== Arabidopsis thaliana ENT1 Equilibrative nucleotide transporter 1 [Q8VXY7] ==

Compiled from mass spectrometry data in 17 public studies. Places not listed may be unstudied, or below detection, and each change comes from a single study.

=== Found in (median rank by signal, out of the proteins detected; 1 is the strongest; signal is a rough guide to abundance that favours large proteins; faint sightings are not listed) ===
- seed  no. 1900 of 7800 (1 study)
- seedling  no. 1900 of 4800 (6 studies, 1600 to 2600)
- root  no. 2100 of 5700 (6 studies, 420 to 3900)
- leaf epidermis (Arabidopsis thaliana with Fusarium graminearum)  no. 2200 of 3600 (1 study)
- shoot  no. 3100 of 6100 (2 studies, 3100 to 3200)
- leaf epidermis  no. 2600 of 3700 (1 study)
- whole plant  no. 2900 of 4300 (1 study)

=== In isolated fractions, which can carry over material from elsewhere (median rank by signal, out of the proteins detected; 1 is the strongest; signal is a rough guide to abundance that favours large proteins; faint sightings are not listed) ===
- root, plasma membrane  no. 450 of 4800 (1 study)
- seed, polysomes  no. 650 of 5300 (1 study)

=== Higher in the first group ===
- seeds of Arabidopsis thaliana accession Cvi-0 | imbibed (48 h) vs after-ripened seeds, monosomal fraction | 2.1x (n=3)
- Arabidopsis thaliana Col-0 plants | nitrogen starvation vs control with nitrogen | 4x (n=4)
- Arabidopsis thaliana plants | nitrogen starvation vs control with nitrogen, in atg5 knockout | 9x (n=4)
- Arabidopsis thaliana plants | nitrogen starvation vs control with nitrogen, in atg7 knockout | 6.5x (n=4)
- Arabidopsis thaliana plants | nitrogen starvation vs control with nitrogen, in atg8 nine-gene mutant | 9.8x (n=4)

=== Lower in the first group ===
- seeds of Arabidopsis thaliana accession Col-0 | imbibed (48 h) vs freshly harvested seeds, polysomal fraction | 3.3x (n=3)
- whole seedlings of Arabidopsis thaliana Col-0 grown 3 days in the dark | 48 h white light vs 0 h (etiolated) | 2.1x (n=3)
- whole seedlings of Arabidopsis thaliana Col-0 grown 3 days in the dark | 72 h white light vs 0 h (etiolated) | 2.5x (n=3)
- whole seedlings of Arabidopsis thaliana Col-0 grown 3 days in the dark | 96 h white light vs 0 h (etiolated) | 2.7x (n=3)